== Ala-Leu-Lys ==

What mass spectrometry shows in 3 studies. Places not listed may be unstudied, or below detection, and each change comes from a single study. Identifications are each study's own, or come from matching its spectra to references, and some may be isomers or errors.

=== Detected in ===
jejunum lumen (Homo sapiens) [1 study]
cecal contents (Mus musculus) [1 study]
cecal contents (Mus musculus with Eggerthella lenta) [1 study]
large intestine contents (Mus musculus) [1 study]
large intestine contents (Mus musculus with Eggerthella lenta) [1 study]
small intestine contents (Mus musculus) [1 study]
small intestine contents (Mus musculus with Eggerthella lenta) [1 study]
small intestine lumen (microbial community with Homo sapiens) [1 study]
stool (microbial community with Homo sapiens) [1 study]